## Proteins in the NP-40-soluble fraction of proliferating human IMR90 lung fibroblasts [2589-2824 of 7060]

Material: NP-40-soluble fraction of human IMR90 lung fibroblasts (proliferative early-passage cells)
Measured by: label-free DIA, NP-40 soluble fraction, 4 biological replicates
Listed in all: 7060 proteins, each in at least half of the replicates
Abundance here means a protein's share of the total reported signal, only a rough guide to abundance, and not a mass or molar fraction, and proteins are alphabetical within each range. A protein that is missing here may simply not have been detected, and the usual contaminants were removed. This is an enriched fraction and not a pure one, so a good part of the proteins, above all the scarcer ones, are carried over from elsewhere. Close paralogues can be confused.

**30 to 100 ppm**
ATP-binding cassette sub-family B member 10, mitochondrial (ABCB10): usual location: mitochondrion
ATP-binding cassette sub-family F member 2 (ABCF2)
Abl interactor 1 (ABI1): usual location: cytoplasm and nucleus
3-ketoacyl-CoA thiolase, mitochondrial (ACAA2): usual location: mitochondrion
Double-stranded RNA-specific adenosine deaminase (ADAR): usual location: cytoplasm and nucleus
Acylglycerol kinase, mitochondrial (AGK): usual location: mitochondrion
S-adenosylhomocysteine hydrolase-like protein 1 (AHCYL1): usual location: endoplasmic reticulum and cytoplasm
Mitochondrial 10-formyltetrahydrofolate dehydrogenase (ALDH1L2): usual location: mitochondrion
Ankyrin repeat domain-containing protein 40 (ANKRD40)
Annexin A3 (ANXA3)
AP-3 complex subunit beta-1 (AP3B1): usual location: cytoplasmic vesicle and clathrin-coated vesicle membrane
AP-3 complex subunit mu-1 (AP3M1): usual location: Golgi and cytoplasmic vesicle membrane
DNA dC->dU-editing enzyme APOBEC-3C (APOBEC3C): usual location: nucleus and cytoplasm
DCC-interacting protein 13-alpha (APPL1): usual location: early endosome membrane and nucleus
Rho guanine nucleotide exchange factor 2 (ARHGEF2): usual location: cytoplasm and cytoskeleton
ADP-ribosylation factor-like protein 6-interacting protein 6 (ARL6IP6): usual location: nucleus
Armadillo repeat-containing protein 6 (ARMC6)
Autophagy-related protein 101 (ATG101): usual location: cytoplasm and preautophagosomal structure
ATPase inhibitor, mitochondrial (ATP5IF1): usual location: mitochondrion
Ataxin-3 (ATXN3): usual location: nucleus and lysosome
Tyrosine-protein kinase receptor UFO (AXL): usual location: cell membrane
Galactosylgalactosylxylosylprotein 3-beta-glucuronosyltransferase 3 (B3GAT3): usual location: Golgi
Beta-1,4-glucuronyltransferase 1 (B4GAT1): usual location: Golgi
Breast cancer anti-estrogen resistance protein 1 (BCAR1): usual location: cell junction and focal adhesion
Bcl-2-like protein 13 (BCL2L13): usual location: mitochondrion and nucleus
Bone morphogenetic protein 1 (BMP1): usual location: Golgi and secreted
Bisphosphoglycerate mutase (BPGM)
Protein BRICK1 (BRK1): usual location: cytoplasm and cytoskeleton
Bystin (BYSL): usual location: cytoplasm and nucleus
C1GALT1-specific chaperone 1 (C1GALT1C1): usual location: membrane
Uncharacterized protein C1orf50 (C1orf50)
Caspase-4 (CASP4): usual location: cytoplasm and cytosol
Calpastatin (CAST)
E3 ubiquitin-protein ligase CBL (CBL): usual location: cytoplasm and cell membrane
Coiled-coil domain-containing protein 43 (CCDC43)
Coiled-coil domain-containing protein 6 (CCDC6): usual location: cytoplasm and cytoskeleton
T-complex protein 1 subunit zeta-2 (CCT6B): usual location: cytoplasm
Cadherin-2 (CDH2): usual location: cell membrane and sarcolemma
Cyclin-dependent kinase 16 (CDK16): usual location: cytoplasm and cytoplasmic vesicle
CDKN2A-interacting protein (CDKN2AIP): usual location: nucleus and nucleoplasm
Centromere protein M (CENPM): usual location: nucleus and cytoplasm
Choline/ethanolaminephosphotransferase 1 (CEPT1): usual location: endoplasmic reticulum and nucleus
Ceramide synthase 5 (CERS5): usual location: endoplasmic reticulum
CAP-Gly domain-containing linker protein 2 (CLIP2): usual location: cytoplasm and cytoskeleton
Ceroid-lipofuscinosis neuronal protein 6 (CLN6): usual location: endoplasmic reticulum
Methylosome subunit pICln (CLNS1A): usual location: cytoplasm and cytosol
ATP-dependent Clp protease proteolytic subunit, mitochondrial (CLPP): usual location: mitochondrion
CCR4-NOT transcription complex subunit 3 (CNOT3): usual location: cytoplasm and nucleus
Ubiquinone biosynthesis monooxygenase COQ6, mitochondrial (COQ6): usual location: mitochondrion and Golgi
CTTNBP2 N-terminal-like protein (CTTNBP2NL): usual location: cell projection and lamellipodium
Cullin-4A (CUL4A)
Death-associated protein kinase 3 (DAPK3): usual location: nucleus and pml body
dCTP pyrophosphatase 1 (DCTPP1): usual location: mitochondrion and nucleus
Protein DDI1 homolog 2 (DDI2): usual location: cytoplasm and cytosol
Discoidin domain-containing receptor 2 (DDR2): usual location: cell membrane
ATP-dependent RNA helicase DDX19A (DDX19A): usual location: cytoplasm and nucleus
ATP-dependent RNA helicase DDX39A (DDX39A): usual location: nucleus and cytoplasm
Decreased expression in renal and prostate cancer protein (DERPC): usual location: nucleus
Dihydrofolate reductase (DHFR): usual location: mitochondrion and cytoplasm
Deoxyhypusine synthase (DHPS)
Dynein axonemal assembly factor 10 (DNAAF10): usual location: dynein axonemal particle
DnaJ homolog subfamily C member 10 (DNAJC10): usual location: endoplasmic reticulum
Cytoplasmic dynein 1 light intermediate chain 2 (DYNC1LI2): usual location: cytoplasm and cytoskeleton
Enhancer of mRNA-decapping protein 4 (EDC4): usual location: cytoplasm and p-body
Eukaryotic translation initiation factor 4 gamma 2 (EIF4G2)
EARP and GARP complex-interacting protein 1 (EIPR1): usual location: Golgi
Elongator complex protein 5 (ELP5): usual location: nucleus and cytoplasm
Echinoderm microtubule-associated protein-like 2 (EML2): usual location: cytoplasm and cytoskeleton
Epithelial membrane protein 3 (EMP3): usual location: membrane
Endonuclease G, mitochondrial (ENDOG): usual location: mitochondrion
Exosome complex component RRP42 (EXOSC7): usual location: nucleus and nucleolus
Adrenodoxin, mitochondrial (FDX1): usual location: mitochondrion
Forkhead box protein P1 (FOXP1): usual location: nucleus
Follistatin (FST): usual location: secreted and nucleus
GTPase-activating protein and VPS9 domain-containing protein 1 (GAPVD1): usual location: membrane and endosome
Golgi-specific brefeldin A-resistance guanine nucleotide exchange factor 1 (GBF1): usual location: Golgi and endoplasmic reticulum
Glycerophosphodiester phosphodiesterase 1 (GDE1): usual location: cell membrane and cytoplasmic vesicle membrane
Gem-associated protein 7 (GEMIN7): usual location: nucleus and nucleoplasm
DNA replication complex GINS protein PSF3 (GINS3): usual location: nucleus and chromosome
Alpha-galactosidase A (GLA): usual location: lysosome
Bifunctional UDP-N-acetylglucosamine 2-epimerase/N-acetylmannosamine kinase (GNE): usual location: cytoplasm and cytosol
Guanine nucleotide-binding protein subunit gamma (GNG2)
Golgin A2 (GOLGA2)
Golgi phosphoprotein 3 (GOLPH3): usual location: Golgi and mitochondrion
GPN-loop GTPase 1 (GPN1): usual location: cytoplasm and nucleus
Phospholipid hydroperoxide glutathione peroxidase GPX4 (GPX4): usual location: mitochondrion and cytoplasm
Histone H2AX (H2AX): usual location: nucleus and chromosome
Trifunctional enzyme subunit alpha, mitochondrial (HADHA): usual location: mitochondrion
Methyltransferase HEMK2 (HEMK2): usual location: nucleus
Homocysteine-responsive endoplasmic reticulum-resident ubiquitin-like domain member 1 protein (HERPUD1): usual location: endoplasmic reticulum
High mobility group AT-hook 2 (HMGA2)
Hippocalcin-like protein 1 (HPCAL1): usual location: membrane
Heat shock 70 kDa protein 14 (HSPA14): usual location: cytoplasm and cytosol
Serine protease HTRA1 (HTRA1): usual location: cell membrane and secreted
Putative hydroxypyruvate isomerase (HYI)
Insulin-like growth factor-binding protein 7 (IGFBP7): usual location: secreted
2-hydroxyacyl-CoA lyase 2 (ILVBL): usual location: endoplasmic reticulum
Interferon regulatory factor 2-binding protein 1 (IRF2BP1): usual location: nucleus
Transcription factor JunD (JUND): usual location: nucleus
Uncharacterized protein KIAA1143 (KIAA1143)
KxDL motif-containing protein 1 (KXD1): usual location: lysosome
LanC-like protein 2 (LANCL2): usual location: nucleus and cytoplasm
Layilin (LAYN): usual location: membrane
Galectin-3-binding protein (LGALS3BP): usual location: secreted and extracellular space
Galectin-8 (LGALS8): usual location: cytoplasmic vesicle and cytoplasm
Lysophosphatidylcholine acyltransferase 2 (LPCAT2): usual location: endoplasmic reticulum and Golgi
Leucine-rich repeat-containing protein 20 (LRRC20)
U6 snRNA-associated Sm-like protein LSm7 (LSM7): usual location: nucleus
Leucine zipper transcription factor-like protein 1 (LZTFL1): usual location: cytoplasm
Mitotic spindle assembly checkpoint protein MAD1 (MAD1L1): usual location: nucleus and chromosome
Mitogen-activated protein kinase 8 (MAPK8): usual location: cytoplasm and nucleus
Nucleotidyltransferase MB21D2 (MB21D2)
Mitochondrial ribosome and complex I assembly factor AltMIEF1 (MIEF1): usual location: mitochondrion
MIF4G domain-containing protein (MIF4GD): usual location: cytoplasm and nucleus
Helicase MOV-10 (MOV10): usual location: cytoplasm and p-body
Mitochondrial inner membrane protein Mpv17 (MPV17): usual location: mitochondrion
Large ribosomal subunit protein uL14m (MRPL14): usual location: mitochondrion
Large ribosomal subunit protein bL17m (MRPL17): usual location: mitochondrion
Large ribosomal subunit protein bL27m (MRPL27): usual location: mitochondrion
Small ribosomal subunit protein bS1m (MRPS28): usual location: mitochondrion
Large ribosomal subunit protein mL65 (MRPS30): usual location: mitochondrion
NADH-ubiquinone oxidoreductase chain 1 (MT-ND1): usual location: mitochondrion
Exosome RNA helicase MTR4 (MTREX): usual location: nucleus and nucleoplasm
N-acylethanolamine-hydrolyzing acid amidase (NAAA): usual location: lysosome and membrane
N-acetylglucosamine-1-phosphodiester alpha-N-acetylglucosaminidase (NAGPA): usual location: Golgi
N-acylneuraminate-9-phosphatase (NANP)
Condensin-2 complex subunit H2 (NCAPH2): usual location: nucleus and chromosome
Arginine-hydroxylase NDUFAF5, mitochondrial (NDUFAF5): usual location: mitochondrion
Nectin-2 (NECTIN2): usual location: cell membrane
Merlin (NF2): usual location: cell projection and filopodium membrane
Nuclear factor 1 C-type (NFIC): usual location: nucleus
Nuclear factor 1 (NFIX)
Nidogen-2 (NID2): usual location: secreted and extracellular space
NIF3-like protein 1 (NIF3L1): usual location: cytoplasm and nucleus
NIPA-like protein 3 (NIPAL3): usual location: membrane
NmrA-like family domain-containing protein 1 (NMRAL1): usual location: cytoplasm and perinuclear region
Neuropilin-2 (NRP2): usual location: membrane and secreted
Nucleotide triphosphate diphosphatase NUDT15 (NUDT15)
Tudor-interacting repair regulator protein (NUDT16L1): usual location: nucleus
Acyl-coenzyme A diphosphatase NUDT19 (NUDT19): usual location: peroxisome
Nuclear pore complex protein Nup205 (NUP205): usual location: nucleus and nuclear pore complex
Nuclear pore complex protein Nup50 (NUP50): usual location: nucleus and nuclear pore complex
Metalloendopeptidase OMA1, mitochondrial (OMA1): usual location: mitochondrion
Bifunctional 3'-phosphoadenosine 5'-phosphosulfate synthase 1 (PAPSS1)
Poly(A)-specific ribonuclease PARN (PARN): usual location: nucleus and cytoplasm
Programmed cell death protein 4 (PDCD4): usual location: nucleus and cytoplasm
ATP-dependent 6-phosphofructokinase, muscle type (PFKM): usual location: cytoplasm
Phosphatidylinositol 5-phosphate 4-kinase type-2 alpha (PIP4K2A): usual location: cell membrane and nucleus
Phosphatidylinositol 5-phosphate 4-kinase type-2 gamma (PIP4K2C): usual location: endoplasmic reticulum and cytoplasm
Phosphatidylserine decarboxylase proenzyme, mitochondrial (PISD): usual location: mitochondrion and cytoplasm
Urokinase-type plasminogen activator (PLAU): usual location: secreted
Peptidyl-prolyl cis-trans isomerase E (PPIE): usual location: nucleus
Serine/threonine-protein phosphatase 2A 56 kDa regulatory subunit gamma isoform (PPP2R5C): usual location: nucleus and chromosome
Serine/threonine-protein phosphatase 2A 56 kDa regulatory subunit delta isoform (PPP2R5D): usual location: cytoplasm and nucleus
Serine/threonine-protein phosphatase 4 regulatory subunit 3A (PPP4R3A): usual location: cytoplasm and cytoskeleton
Serine/threonine-protein phosphatase 4 regulatory subunit 3B (PPP4R3B): usual location: cytoplasm and cytoskeleton
Prolyl endopeptidase-like (PREPL): usual location: cytoplasm and cytosol
cAMP-dependent protein kinase type I-beta regulatory subunit (PRKAR1B): usual location: cell membrane
Protein kinase C alpha type (PRKCA): usual location: cytoplasm and cell membrane
Interferon-inducible double-stranded RNA-dependent protein kinase activator A (PRKRA): usual location: cytoplasm and perinuclear region
Pre-mRNA-splicing factor 38B (PRPF38B): usual location: nucleus
Phosphoribosyl pyrophosphate synthase-associated protein 2 (PRPSAP2)
Presenilin-1 (PSEN1): usual location: endoplasmic reticulum and Golgi
Proteasome assembly chaperone 1 (PSMG1): usual location: cytoplasm and endoplasmic reticulum
KH domain-containing RNA-binding protein QKI (QKI): usual location: nucleus and cytoplasm
Ras-related protein Rab-22A (RAB22A): usual location: endosome membrane and cell membrane
Ras-related protein Rab-3A (RAB3A): usual location: cytoplasm and cytosol
Rab3 GTPase-activating protein catalytic subunit (RAB3GAP1): usual location: cytoplasm and endoplasmic reticulum
Probable arginine--tRNA ligase, mitochondrial (RARS2): usual location: mitochondrion
Serine hydrolase RBBP9 (RBBP9)
Retinol-binding protein 1 (RBP1): usual location: cytoplasm and lipid droplet
Replication factor C subunit 4 (RFC4): usual location: nucleus
Man(5)GlcNAc(2)-PP-dolichol translocation protein RFT1 (RFT1): usual location: endoplasmic reticulum
Regulator of G-protein signaling 10 (RGS10): usual location: cytoplasm and cytosol
Chaperone Ric-8A (RIC8A): usual location: cytoplasm and cell cortex
Large ribosomal subunit protein eL27 (RPL27): usual location: cytoplasm and cytosol
Large ribosomal subunit protein eL31 (RPL31): usual location: cytoplasm
Large ribosomal subunit protein eL36 (RPL36): usual location: cytoplasm and cytosol
Small ribosomal subunit protein uS11 (RPS14): usual location: cytoplasm and nucleus
Ribosomal protein eS27-like (RPS27L)
U3 small nucleolar RNA-interacting protein 2 (RRP9): usual location: nucleus and nucleolus
Arginine/serine-rich coiled-coil protein 2 (RSRC2)
Protein S100-A9 (S100A9): usual location: secreted and cytoplasm
Sorting and assembly machinery component 50 homolog (SAMM50): usual location: mitochondrion and cytoplasm
Histone deacetylase complex subunit SAP18 (SAP18): usual location: nucleus and cytoplasm
Scavenger receptor class B member 1 (SCARB1): usual location: cell membrane and membrane
Retinoid-inducible serine carboxypeptidase (SCPEP1): usual location: secreted
Syndecan-4 (SDC4): usual location: membrane and secreted
SEC14-like protein 1 (SEC14L1): usual location: cytoplasm and Golgi
Protein transport protein Sec23B (SEC23B): usual location: cytoplasmic vesicle and copii-coated vesicle membrane
Selenoprotein S (SELENOS): usual location: endoplasmic reticulum and cytoplasm
Actin-histidine N-methyltransferase (SETD3): usual location: cytoplasm and nucleus
N-sulphoglucosamine sulphohydrolase (SGSH): usual location: lysosome
SH3 domain-containing kinase-binding protein 1 (SH3KBP1): usual location: cytoplasm and cytoskeleton
SLAIN motif-containing protein 2 (SLAIN2): usual location: cytoplasm and cytoskeleton
Solute carrier family 12 member 9 (SLC12A9): usual location: cell membrane and lysosome
Reduced folate transporter (SLC19A1): usual location: cell membrane and apical cell membrane
Sodium-dependent phosphate transporter 1 (SLC20A1): usual location: cell membrane
Electrogenic aspartate/glutamate antiporter SLC25A12, mitochondrial (SLC25A12): usual location: mitochondrion
Peroxisomal membrane protein PMP34 (SLC25A17): usual location: cytoplasm and peroxisome
Proton-coupled zinc antiporter SLC30A1 (SLC30A1): usual location: cell membrane and basolateral cell membrane
GDP-fucose transporter 1 (SLC35C1): usual location: Golgi
Solute carrier family 41 member 3 (SLC41A3): usual location: mitochondrion
Structural maintenance of chromosomes protein 3 (SMC3): usual location: nucleus and chromosome
U5 small nuclear ribonucleoprotein 200 kDa helicase (SNRNP200): usual location: nucleus
Sorting nexin-18 (SNX18): usual location: endomembrane system and endosome membrane
Vinexin (SORBS3): usual location: cell junction and cytoplasm
Serine/arginine repetitive matrix protein 1 (SRRM1): usual location: nucleus
non-specific serine/threonine protein kinase (STK39)
Syntaxin-5 (STX5): usual location: endoplasmic reticulum and Golgi
Syntaxin-binding protein 1 (STXBP1): usual location: cytoplasm and cytosol
Synaptic vesicle glycoprotein 2A (SV2A): usual location: presynapse and cytoplasmic vesicle
TGF-beta-activated kinase 1 and MAP3K7-binding protein 1 (TAB1): usual location: cytoplasm and cytosol
Translational activator of cytochrome c oxidase 1 (TACO1): usual location: mitochondrion
Transcription elongation regulator 1 (TCERG1): usual location: nucleus
Testis-expressed protein 264 (TEX264): usual location: endoplasmic reticulum and cytoplasmic vesicle
THUMP domain-containing protein 1 (THUMPD1)
Protein TMED8 (TMED8)
Transmembrane protein 87A (TMEM87A): usual location: cell membrane and Golgi
Thioredoxin-related transmembrane protein 4 (TMX4): usual location: nucleus and endoplasmic reticulum
Tumor necrosis factor receptor superfamily member 10B (TNFRSF10B): usual location: membrane
Transformer-2 protein homolog alpha (TRA2A): usual location: nucleus
tRNA methyltransferase 10 homolog C (TRMT10C): usual location: mitochondrion
Tetratricopeptide repeat protein 38 (TTC38)
Ubiquitin-associated protein 2 (UBAP2): usual location: nucleus and chromosome
Ubiquitin-conjugating enzyme E2 J1 (UBE2J1): usual location: endoplasmic reticulum
Uridine-cytidine kinase-like 1 (UCKL1): usual location: cytoplasm and nucleus
E3 ubiquitin-protein ligase UHRF1 (UHRF1): usual location: nucleus
Uridine phosphorylase 1 (UPP1)
Uroporphyrinogen decarboxylase (UROD): usual location: cytoplasm and cytosol
U3 small nucleolar RNA-associated protein 25 homolog (UTP25): usual location: nucleus and nucleolus
WASH complex subunit 4 (WASHC4): usual location: early endosome
WD repeat domain phosphoinositide-interacting protein 2 (WIPI2): usual location: preautophagosomal structure membrane
Pre-mRNA-splicing regulator WTAP (WTAP): usual location: nucleus and nucleoplasm
Palmitoyltransferase ZDHHC2 (ZDHHC2): usual location: postsynaptic density and postsynaptic recycling endosome membrane
Zinc finger RNA-binding protein (ZFR): usual location: nucleus and cytoplasm